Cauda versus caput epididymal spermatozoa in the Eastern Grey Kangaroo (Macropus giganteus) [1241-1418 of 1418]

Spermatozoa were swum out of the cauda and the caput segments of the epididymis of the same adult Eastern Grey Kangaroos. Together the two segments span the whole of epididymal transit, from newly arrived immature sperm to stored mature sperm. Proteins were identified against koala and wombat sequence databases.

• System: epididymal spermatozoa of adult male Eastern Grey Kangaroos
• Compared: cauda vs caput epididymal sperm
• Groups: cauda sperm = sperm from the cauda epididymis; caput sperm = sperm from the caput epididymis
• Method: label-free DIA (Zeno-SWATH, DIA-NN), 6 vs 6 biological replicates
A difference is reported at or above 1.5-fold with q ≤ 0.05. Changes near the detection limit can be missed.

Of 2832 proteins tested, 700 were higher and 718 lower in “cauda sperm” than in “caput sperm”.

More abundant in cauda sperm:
• EF-hand domain containing 1 (EFHC1) [A0A4X2L6K5] from Vombatus ursinus — 1.6×, 6/6 agree
• Triosephosphate isomerase (TPI1) [A0A4X2JRQ4] from Vombatus ursinus — 1.6×, 6/6 agree
• Mitochondrial chaperone BCS1 (BCS1L) [A0A4X2K0D8] from Vombatus ursinus — 1.6×, 5/5 agree
• BTB/POZ domain-containing protein 16 (BTBD16) [A0A6P5JKT1] from Phascolarctos cinereus — 1.6×, 5/5 agree
• Adenine phosphoribosyltransferase (APRT) [A0A4X2M0K0] from Vombatus ursinus — 1.6×, 6/6 agree
• NADH dehydrogenase [ubiquinone] iron-sulfur protein 4, mitochondrial (NDUFS4) [A0A4X2LUM6] from Vombatus ursinus — 1.6×, 6/6 agree
• Core histone macro-H2A (MACROH2A1) [A0A4X2KDQ6] from Vombatus ursinus — 1.6×, 6/6 agree
• Mitochondrial import inner membrane translocase subunit TIM50 (TIMM50) [A0A4X2M2S8] from Vombatus ursinus — 1.6×, 5/6 agree
• Proton-coupled zinc antiporter SLC30A9, mitochondrial (SLC30A9) [A0A6P5KLP9] from Phascolarctos cinereus — 1.6×, 6/6 agree
• Dynein regulatory complex subunit 7 isoform X1 (DRC7) [A0A6P5IL14] from Phascolarctos cinereus — 1.6×, 4/4 agree
• NADH dehydrogenase [ubiquinone] flavoprotein 1, mitochondrial (NDUFV1) [A0A4X2M7R3] from Vombatus ursinus — 1.6×, 6/6 agree
• non-specific serine/threonine protein kinase (A0A4X2JSH7) from Vombatus ursinus — 1.6×, 6/6 agree
• Proteasome subunit alpha type (PSMA1) [A0A4X2KDF5] from Vombatus ursinus — 1.6×, 6/6 agree
• Bifunctional phosphoribosylaminoimidazole carboxylase/phosphoribosylaminoimidazole succinocarboxamide synthetase (PAICS) [A0A4X2KQC2] from Vombatus ursinus — 1.6×, 6/6 agree
• Phosphatidate cytidylyltransferase, mitochondrial (TAMM41) [A0A4X2KXQ2] from Vombatus ursinus — 1.6×, 6/6 agree
• Leucine carboxyl methyltransferase 1 (LCMT1) [A0A4X2LJX2] from Vombatus ursinus — 1.6×, 6/6 agree
• Ciliary microtubule associated protein 1B (CIMAP1B) [A0A4X2KCU9] from Vombatus ursinus — 1.6×, 4/5 agree
• Transmembrane protein 209 (TMEM209) [A0A4X2K416] from Vombatus ursinus — 1.6×, 4/4 agree
• Fumarate hydratase, mitochondrial (LOC114050239) [A0A4X2KJN9] from Vombatus ursinus — 1.6×, 6/6 agree
• Sulfide:quinone oxidoreductase, mitochondrial (SQOR) [A0A6P5M8W6] from Phascolarctos cinereus — 1.6×, 5/6 agree
• small monomeric GTPase (RAB5C) [A0A4X2LTB4] from Vombatus ursinus — 1.6×, 5/6 agree
• Unconventional myosin-Ib (MYO1B) [A0A4X2LLV8] from Vombatus ursinus — 1.6×, 3/3 agree
• IQ and AAA domain-containing protein 1-like isoform X1 (IQCA1L) [A0A6P5JJT8] from Phascolarctos cinereus — 1.6×, 6/6 agree
• ATP synthase peripheral stalk subunit OSCP, mitochondrial (ATP5PO) [A0A4X2K9B3] from Vombatus ursinus — 1.6×, 6/6 agree
• Cytochrome b-c1 complex subunit 1, mitochondrial (UQCRC1) [A0A4X2JRE4] from Vombatus ursinus — 1.6×, 6/6 agree
• Patatin like phospholipase domain containing 8 (PNPLA8) [A0A4X2KRX4] from Vombatus ursinus — 1.6×, 4/5 agree
• NADH dehydrogenase [ubiquinone] iron-sulfur protein 5 (NDUFS5) [A0A4X2K198] from Vombatus ursinus — 1.6×, 5/6 agree
• Transmembrane protein 120A (TMEM120A) [A0A6P5LYF9] from Phascolarctos cinereus — 1.6×, 6/6 agree
• Alanine aminotransferase 1 (LOC114039868) [A0A4X2MF14] from Vombatus ursinus — 1.6×, 5/5 agree
• Mth938 domain-containing protein (AAMDC) [A0A4X2LA17] from Vombatus ursinus — 1.6×, 6/6 agree
• ubiquitinyl hydrolase 1 (ATXN3) [A0A4X2JTS5] from Vombatus ursinus — 1.6×, 4/5 agree
• palmitoyl-protein hydrolase (ABHD17A) [A0A4X2LF15] from Vombatus ursinus — 1.6×, 5/6 agree
• Probable proline--tRNA ligase, mitochondrial (PARS2) [A0A6P5JE56] from Phascolarctos cinereus — 1.6×, 6/6 agree
• Proteasome subunit beta (PSMB5) [A0A4X2LZR4] from Vombatus ursinus — 1.6×, 6/6 agree
• Enoyl-CoA delta isomerase 1, mitochondrial (ECI1) [A0A4X2KR97] from Vombatus ursinus — 1.6×, 6/6 agree
• EF-hand domain-containing family member C2 (EFHC2) [A0A4X2K3M1] from Vombatus ursinus — 1.6×, 6/6 agree
• Nucleoporin 58 (NUP58) [A0A4X2LZC1] from Vombatus ursinus — 1.6×, 4/4 agree
• small monomeric GTPase (RAB11B) [A0A4X2MCP9] from Vombatus ursinus — 1.6×, 5/6 agree
• Aspartate aminotransferase (GOT2) [A0A6P5IAD5] from Phascolarctos cinereus — 1.6×, 5/6 agree
• NADH dehydrogenase [ubiquinone] 1 alpha subcomplex subunit 5 (NDUFA5) [A0A4X2M4I2] from Vombatus ursinus — 1.6×, 6/6 agree
• Nuclear pore complex protein Nup50 (NUP50) [A0A4X2MCZ5] from Vombatus ursinus — 1.6×, 5/5 agree
• Cytochrome b-c1 complex subunit Rieske, mitochondrial (UQCRFS1) [A0A4X2L3Y9] from Vombatus ursinus — 1.6×, 5/6 agree
• Tyrosine--tRNA ligase (YARS2) [A0A4X2K0T1] from Vombatus ursinus — 1.6×, 5/5 agree
• Spermatid-specific manchette-related protein 1 (LOC114026088) [A0A4X2LVL8] from Vombatus ursinus — 1.6×, 6/6 agree
• L-lactate dehydrogenase (LDHB) [A0A4X2LH48] from Vombatus ursinus — 1.6×, 6/6 agree
• Proteasome subunit beta (PSMB2) [A0A6P5K2A1] from Phascolarctos cinereus — 1.6×, 6/6 agree
• NADH-ubiquinone oxidoreductase chain 1 (MT-ND1) [O78708] from Vombatus ursinus — 1.6×, 6/6 agree
• Armadillo repeat-containing protein 12 (ARMC12) [A0A6P5LEV9] from Phascolarctos cinereus — 1.6×, 6/6 agree
• NADH-ubiquinone oxidoreductase 75 kDa subunit, mitochondrial (NDUFS1) [A0A4X2K3G3] from Vombatus ursinus — 1.6×, 6/6 agree
• Dihydrolipoamide acetyltransferase component of pyruvate dehydrogenase complex (DBT) [A0A4X2JQ95] from Vombatus ursinus — 1.6×, 6/6 agree
• Cytochrome b-c1 complex subunit 7 (LOC114034349) [A0A4X2KFP8] from Vombatus ursinus — 1.6×, 6/6 agree
• Atlastin GTPase 3 (ATL3) [A0A4X2KCU2] from Vombatus ursinus — 1.6×, 6/6 agree
• Acetyl-coenzyme A synthetase (ACSS1) [A0A6P5KE75] from Phascolarctos cinereus — 1.6×, 6/6 agree
• aspartate transaminase (GOT1L1) [A0A4X2KU40] from Vombatus ursinus — 1.6×, 3/3 agree
• NADH dehydrogenase [ubiquinone] 1 alpha subcomplex subunit 13 (NDUFA13) [A0A6P5ISB6] from Phascolarctos cinereus — 1.6×, 6/6 agree
• Armadillo repeat containing 12 (LOC114033825) [A0A4X2KYH6] from Vombatus ursinus — 1.6×, 6/6 agree
• Proteasome subunit beta (PSMB1) [A0A4X2LX33] from Vombatus ursinus — 1.6×, 6/6 agree
• Ribonuclease inhibitor (RNH1) [A0A6P5JNU5] from Phascolarctos cinereus — 1.6×, 6/6 agree
• Serine/threonine-protein phosphatase (PPP2CA) [A0A4X2KJZ2] from Vombatus ursinus — 1.6×, 6/6 agree
• Ubiquitin carboxyl-terminal hydrolase (UCHL5) [A0A4X2KM96] from Vombatus ursinus — 1.6×, 6/6 agree
• Dynein axonemal heavy chain 12 (DNAH12) [A0A6P5J191] from Phascolarctos cinereus — 1.6×, 5/5 agree
• V-type proton ATPase subunit a (ATP6V0A1) [A0A4X2M3F2] from Vombatus ursinus — 1.6×, 6/6 agree
• Septin (SEPT6) [A0A6P5J8Y3] from Phascolarctos cinereus — 1.6×, 6/6 agree
• NADH dehydrogenase [ubiquinone] 1 alpha subcomplex subunit 9, mitochondrial (NDUFA9) [A0A4X2KKC7] from Vombatus ursinus — 1.6×, 5/6 agree
• Family with sequence similarity 126 member A (LOC114050461) [A0A4X2JSM3] from Vombatus ursinus — 1.6×, 5/5 agree
• Serine/threonine-protein phosphatase (PPP1CC) [A0A4X2MAH0] from Vombatus ursinus — 1.6×, 5/6 agree
• Long-chain-fatty-acid--CoA ligase ACSBG2 (ACSBG2) [A0A6P5J116] from Phascolarctos cinereus — 1.6×, 6/6 agree
• Medium-chain acyl-CoA ligase ACSF2, mitochondrial (ACSF2) [A0A6P5J1U2] from Phascolarctos cinereus — 1.6×, 5/6 agree
• Ubiquitin-like protein NEDD8 (NEDD8) [A0A4X2M0C3] from Vombatus ursinus — 1.6×, 6/6 agree
• NADH dehydrogenase [ubiquinone] 1 beta subcomplex subunit 9 (LOC114030686) [A0A4X2L7H0] from Vombatus ursinus — 1.5×, 6/6 agree
• Multifunctional fusion protein (ALDH4A1) [A0A4X2K8L9] from Vombatus ursinus — 1.5×, 6/6 agree
• E3 ubiquitin-protein ligase RBX1 (RBX1) [A0A4X2JSV6] from Vombatus ursinus — 1.5×, 6/6 agree
• Stress-70 protein, mitochondrial (HSPA9) [A0A6P5LQE3] from Phascolarctos cinereus — 1.5×, 6/6 agree
• Tektin (TEKT5) [A0A4X2KKF5] from Vombatus ursinus — 1.5×, 5/6 agree
• Hyaluronidase (LOC110194163) [A0A6P5III8] from Phascolarctos cinereus — 1.5×, 5/6 agree
• NADH dehydrogenase [ubiquinone] iron-sulfur protein 2, mitochondrial (NDUFS2) [A0A4X2LUG0] from Vombatus ursinus — 1.5×, 6/6 agree
• NADH dehydrogenase [ubiquinone] iron-sulfur protein 7, mitochondrial (NDUFS7) [A0A4X2LJQ6] from Vombatus ursinus — 1.5×, 6/6 agree
• Armadillo repeat-containing protein 3 isoform X1 (ARMC3) [A0A6P5JRH5] from Phascolarctos cinereus — 1.5×, 6/6 agree
• Secretory carrier-associated membrane protein (SCAMP1) [A0A6P5L716] from Phascolarctos cinereus — 1.5×, 5/6 agree
• Aspartate aminotransferase (GOT1) [A0A4X2L9V3] from Vombatus ursinus — 1.5×, 6/6 agree
• isopentenyl-diphosphate Delta-isomerase (LOC110211222) [A0A6P5KK36] from Phascolarctos cinereus — 1.5×, 4/4 agree
• Ras-related protein Rap-2 (RAP2C) [A0A4X2K5A0] from Vombatus ursinus — 1.5×, 6/6 agree
• Protein phosphatase 1 regulatory subunit 7 (PPP1R7) [A0A6P5KJP9] from Phascolarctos cinereus — 1.5×, 6/6 agree
• CDP-diacylglycerol--glycerol-3-phosphate 3-phosphatidyltransferase (PGS1) [A0A4X2KUA4] from Vombatus ursinus — 1.5×, 6/6 agree
• Proteasome subunit beta (PSMB3) [A0A4X2KGW8] from Vombatus ursinus — 1.5×, 6/6 agree
• Multifunctional fusion protein (ALDH4A1) [A0A6P5J3D5] from Phascolarctos cinereus — 1.5×, 6/6 agree
• Cullin-2 (CUL2) [A0A4X2MBQ1] from Vombatus ursinus — 1.5×, 6/6 agree
• Xaa-Pro aminopeptidase 1 (XPNPEP1) [A0A6P5KGQ7] from Phascolarctos cinereus — 1.5×, 6/6 agree
• Vacuolar proton pump subunit B (ATP6V1B2) [A0A4X2KM72] from Vombatus ursinus — 1.5×, 6/6 agree
• NADH dehydrogenase [ubiquinone] iron-sulfur protein 6, mitochondrial (NDUFS6) [A0A6P5JMV8] from Phascolarctos cinereus — 1.5×, 5/6 agree
• NADH dehydrogenase [ubiquinone] 1 beta subcomplex subunit 10 (NDUFB10) [A0A4X2KYR7] from Vombatus ursinus — 1.5×, 6/6 agree
• Proteasome subunit beta (PSMB6) [A0A6P5IMJ8] from Phascolarctos cinereus — 1.5×, 6/6 agree
• Spermatid-specific manchette-related protein 1 isoform X1 (CUNH9orf24) [A0A6P5IVN0] from Phascolarctos cinereus — 1.5×, 6/6 agree
• Lactoylglutathione lyase (GLO1) [A0A4X2LKW3] from Vombatus ursinus — 1.5×, 6/6 agree
• Proteasome subunit alpha type (PSMA6) [A0A4X2LRN0] from Vombatus ursinus — 1.5×, 6/6 agree
• Mitochondrial Rho GTPase (RHOT1) [A0A6P5IA64] from Phascolarctos cinereus — 1.5×, 5/6 agree
• Proteasome subunit alpha type (PSMA4) [A0A4X2L545] from Vombatus ursinus — 1.5×, 6/6 agree
• Iron-sulfur cluster assembly factor IBA57, mitochondrial (IBA57) [A0A6P5LD33] from Phascolarctos cinereus — 1.5×, 6/6 agree
• ATP synthase F(1) complex subunit delta, mitochondrial (ATP5D) [A0A6P5M4F8] from Phascolarctos cinereus — 1.5×, 6/6 agree
• Myeloid leukemia factor 1 isoform X3 (MLF1) [A0A6P5KHT0] from Phascolarctos cinereus — 1.5×, 6/6 agree
• Ubiquitin carboxyl-terminal hydrolase MINDY (MINDY3) [A0A4X2M1I7] from Vombatus ursinus — 1.5×, 5/6 agree
• Nucleoporin NUP188 (NUP188) [A0A4X2L052] from Vombatus ursinus — 1.5×, 6/6 agree
• Iron-sulfur cluster assembly factor IBA57, mitochondrial (LOC114040459) [A0A4X2LVS3] from Vombatus ursinus — 1.5×, 6/6 agree
• Serine/threonine-protein phosphatase (PPP2CB) [A0A4X2L225] from Vombatus ursinus — 1.5×, 4/4 agree
• V-type proton ATPase subunit D (ATP6V1D) [A0A4X2M8T7] from Vombatus ursinus — 1.5×, 6/6 agree
• Solute carrier family 25 member 3 (SLC25A3) [A0A4X2MD67] from Vombatus ursinus — 1.5×, 5/6 agree
• Adenosylhomocysteinase (AHCY) [A0A6P5LFT4] from Phascolarctos cinereus — 1.5×, 6/6 agree
• ATP synthase subunit beta (ATP5F1B) [A0A4X2MAW9] from Vombatus ursinus — 1.5×, 6/6 agree

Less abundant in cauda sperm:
• Alpha-adducin (ADD1) [A0A4X2M3Z8] from Vombatus ursinus — 1.6×, 6/6 agree
• Arachidonate--CoA ligase (SLC27A1) [A0A4X2M8L4] from Vombatus ursinus — 1.6×, 5/6 agree
• AP-1 complex subunit gamma (AP1G1) [A0A4X2LX99] from Vombatus ursinus — 1.6×, 6/6 agree
• Poly(U)-binding-splicing factor PUF60 (PUF60) [A0A4X2MFI1] from Vombatus ursinus — 1.6×, 5/5 agree
• 60S ribosomal protein L13 (RPL13) [A0A6P5KJJ4] from Phascolarctos cinereus — 1.6×, 5/6 agree
• GPI-anchor transamidase component GPAA1 (GPAA1) [A0A4X2MCZ4] from Vombatus ursinus — 1.6×, 4/4 agree
• NAD(P) transhydrogenase, mitochondrial (NNT) [A0A4X2JMY6] from Vombatus ursinus — 1.6×, 5/6 agree
• Microtubule-associated protein RP/EB family member 1 (MAPRE1) [A0A4X2L0A7] from Vombatus ursinus — 1.6×, 6/6 agree
• Multifunctional protein CAD (CAD) [A0A6P5K2Z5] from Phascolarctos cinereus — 1.6×, 4/4 agree
• Lipopolysaccharide-responsive and beige-like anchor protein (LRBA) [A0A4X2KZ57] from Vombatus ursinus — 1.6×, 6/6 agree
• Signal recognition particle 54 kDa protein (SRP54) [A0A4X2LZE9] from Vombatus ursinus — 1.6×, 5/5 agree
• 60S ribosomal protein L32 (RPL32) [A0A6P5JRL1] from Phascolarctos cinereus — 1.6×, 5/6 agree
• KH domain-containing, RNA-binding, signal transduction-associated protein 1 (KHDRBS1) [A0A4X2JV55] from Vombatus ursinus — 1.6×, 5/6 agree
• small monomeric GTPase (RAC1) [A0A6P5IR45] from Phascolarctos cinereus — 1.6×, 6/6 agree
• Rab-like protein 6 (RABL6) [A0A6P5JYH4] from Phascolarctos cinereus — 1.6×, 4/4 agree
• ACTB [A0A4X2KIC0] from Vombatus ursinus — 1.6×, 6/6 agree
• Transmembrane protein 33 (TMEM33) [A0A4X2KM80] from Vombatus ursinus — 1.6×, 6/6 agree
• Surfeit locus protein 4 (SURF4) [A0A4X2KW08] from Vombatus ursinus — 1.6×, 6/6 agree
• UV excision repair protein RAD23 (RAD23B) [A0A4X2K2G2] from Vombatus ursinus — 1.6×, 6/6 agree
• Coiled-coil domain-containing protein 25 (CCDC25) [A0A4X2K042] from Vombatus ursinus — 1.6×, 4/4 agree
• Acetyl-CoA acyltransferase 1 (ACAA1) [A0A4X2LKY3] from Vombatus ursinus — 1.6×, 6/6 agree
• Bifunctional glutamate/proline--tRNA ligase (LOC114049649) [A0A4X2KVC4] from Vombatus ursinus — 1.6×, 6/6 agree
• RNA helicase (MOV10) [A0A6P5LNN5] from Phascolarctos cinereus — 1.6×, 6/6 agree
• Large ribosomal subunit protein uL3 (RPL3) [A0A4X2K3F7] from Vombatus ursinus — 1.6×, 5/6 agree
• Glutamine--tRNA ligase (QARS1) [A0A4X2LG81] from Vombatus ursinus — 1.6×, 6/6 agree
• Glutaredoxin-3 (GLRX3) [A0A4X2KXL9] from Vombatus ursinus — 1.6×, 6/6 agree
• Interleukin enhancer binding factor 3 (ILF3) [A0A4X2MDH1] from Vombatus ursinus — 1.6×, 6/6 agree
• Valacyclovir hydrolase (BPHL) [A0A6P5JDE6] from Phascolarctos cinereus — 1.6×, 5/6 agree
• Heteroous nuclear ribonucleoprotein L (HNRNPL) [A0A4X2M8A8] from Vombatus ursinus — 1.6×, 6/6 agree
• m7GpppX diphosphatase (DCPS) [A0A4X2M5B6] from Vombatus ursinus — 1.6×, 6/6 agree
• G protein subunit beta 1 (GNB1) [A0A4X2MBJ1] from Vombatus ursinus — 1.6×, 5/6 agree
• Small ribosomal subunit protein uS9 (RPS16) [A0A6P5JHX1] from Phascolarctos cinereus — 1.6×, 5/6 agree
• Endoplasmic reticulum transmembrane helix translocase (ATP13A1) [A0A6P5L2K9] from Phascolarctos cinereus — 1.6×, 6/6 agree
• RNA helicase (EIF4A1) [A0A4X2JWB0] from Vombatus ursinus — 1.6×, 6/6 agree
• Heterogeneous nuclear ribonucleoprotein K (HNRNPK) [A0A6P5INJ8] from Phascolarctos cinereus — 1.6×, 5/6 agree
• ATP-dependent RNA helicase SUPV3L1, mitochondrial (SUPV3L1) [A0A4X2L514] from Vombatus ursinus — 1.6×, 5/5 agree
• Actin-related protein 2/3 complex subunit 3 (ARPC3) [A0A4X2K7U5] from Vombatus ursinus — 1.5×, 6/6 agree
• Small ribosomal subunit protein uS17 (RPS11) [A0A6P5LN32] from Phascolarctos cinereus — 1.5×, 5/6 agree
• Serine/threonine-protein kinase MRCK beta (CDC42BPB) [A0A4X2K1E7] from Vombatus ursinus — 1.5×, 6/6 agree
• Tumor protein D54 isoform X8 (TPD52L2) [A0A6P5JUZ2] from Phascolarctos cinereus — 1.5×, 6/6 agree
• Glycogen [starch] synthase (GYS1) [A0A4X2KXX5] from Vombatus ursinus — 1.5×, 5/6 agree
• RNA-binding protein RO60 (RO60) [A0A4X2KM81] from Vombatus ursinus — 1.5×, 5/5 agree
• ATP-dependent RNA helicase A (DHX9) [A0A6P5K3Z1] from Phascolarctos cinereus — 1.5×, 5/5 agree
• Prenylcysteine oxidase 1 (PCYOX1) [A0A6P5K8P3] from Phascolarctos cinereus — 1.5×, 6/6 agree
• Protein NDRG4 (NDRG4) [A0A4X2JMQ4] from Vombatus ursinus — 1.5×, 5/5 agree
• Serine/arginine-rich splicing factor 3 (SRSF3) [A0A4X2LMS4] from Vombatus ursinus — 1.5×, 6/6 agree
• SURF1-like protein (LOC110205385) [A0A6P5JYK3] from Phascolarctos cinereus — 1.5×, 6/6 agree
• Nuclear mitotic apparatus protein 1 (NUMA1) [A0A4X2LUG4] from Vombatus ursinus — 1.5×, 6/6 agree
• NHP2-like protein 1 (SNU13) [A0A6P5K0B2] from Phascolarctos cinereus — 1.5×, 6/6 agree
• Serine/threonine-protein phosphatase 2A 56 kDa regulatory subunit (PPP2R5D) [A0A4X2KFR8] from Vombatus ursinus — 1.5×, 5/5 agree
• Vacuolar-sorting protein SNF8 (SNF8) [A0A4X2KDI5] from Vombatus ursinus — 1.5×, 4/5 agree
• Coatomer subunit gamma (COPG2) [A0A4X2L7I3] from Vombatus ursinus — 1.5×, 4/4 agree
• Transmembrane p24 trafficking protein 2 (TMED2) [A0A4X2JZL3] from Vombatus ursinus — 1.5×, 6/6 agree
• OXA1L mitochondrial inner membrane protein (OXA1L) [A0A4X2LNJ9] from Vombatus ursinus — 1.5×, 4/4 agree
• Guanine nucleotide-binding protein G(K) subunit alpha isoform X1 (GNAI3) [A0A6P5LIK5] from Phascolarctos cinereus — 1.5×, 6/6 agree
• Serine/threonine-protein phosphatase 2A 56 kDa regulatory subunit (PPP2R5E) [A0A4X2LQ90] from Vombatus ursinus — 1.5×, 6/6 agree
• RAB3 GTPase activating non-catalytic protein subunit 2 (LOC114049732) [A0A4X2KLK7] from Vombatus ursinus — 1.5×, 4/4 agree
• Rho GDP-dissociation inhibitor 1 (ARHGDIA) [A0A4X2KPF1] from Vombatus ursinus — 1.5×, 6/6 agree
• Small ribosomal subunit protein uS11 (RPS14) [A0A6P5IM33] from Phascolarctos cinereus — 1.5×, 6/6 agree
• Pseudouridine-5'-phosphatase (PUDP) [A0A4X2L457] from Vombatus ursinus — 1.5×, 4/5 agree
• Dynactin subunit 5 (DCTN5) [A0A4X2LAH2] from Vombatus ursinus — 1.5×, 3/3 agree
• LOW QUALITY PROTEIN: acyl-CoA dehydrogenase family member 10 (ACAD10) [A0A6P5IUC6] from Phascolarctos cinereus — 1.5×, 6/6 agree
• DnaJ homolog subfamily C member 10 (DNAJC10) [A0A4X2LFQ5] from Vombatus ursinus — 1.5×, 6/6 agree
• Actin-related protein 2/3 complex subunit 4 (ARPC4) [A0A4X2KZ86] from Vombatus ursinus — 1.5×, 6/6 agree
• Basic leucine zipper and W2 domain-containing protein 1 isoform X2 (BZW1) [A0A6P5J0D4] from Phascolarctos cinereus — 1.5×, 6/6 agree
• Ubiquitin carboxyl-terminal hydrolase (USP5) [A0A6P5KVJ0] from Phascolarctos cinereus — 1.5×, 6/6 agree
• EH domain containing 2 (EHD2) [A0A4X2K1E8] from Vombatus ursinus — 1.5×, 6/6 agree
• type I protein arginine methyltransferase (PRMT1) [A0A4X2LA47] from Vombatus ursinus — 1.5×, 5/5 agree
• 2-amino-3-ketobutyrate coenzyme A ligase, mitochondrial (GCAT) [A0A6P5JV52] from Phascolarctos cinereus — 1.5×, 5/6 agree
• Prelamin-A/C (LMNA) [A0A4X2L5D7] from Vombatus ursinus — 1.5×, 5/6 agree